## Piezo (Piezo-type mechanosensitive ion channel component) in Drosophila melanogaster

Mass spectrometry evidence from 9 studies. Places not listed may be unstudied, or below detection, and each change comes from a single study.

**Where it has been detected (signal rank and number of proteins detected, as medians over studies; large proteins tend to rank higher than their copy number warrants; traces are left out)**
• head	#2100 of 5300 (3 studies, 1700 to 2200)
• larva	#2100 of 5100 (2 studies, 1800 to 2500)
• prepupa	#2800 of 6900 (1 study)

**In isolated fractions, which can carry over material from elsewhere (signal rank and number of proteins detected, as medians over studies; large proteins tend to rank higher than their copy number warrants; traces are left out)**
• Kc167 cells, nucleus	#870 of 3600 (1 study)

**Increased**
• indirect flight muscles of adult Drosophila melanogaster | salm knockdown vs wild type | 2.4x (n=2)

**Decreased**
• dissected guts of adult female Drosophila melanogaster | P. entomophila infection (16 h) vs uninfected | 3.6x (n=5)
• Drosophila S2R+ cells | Fl(2)d knockdown vs lacZ control knockdown | 1.7x (n=4)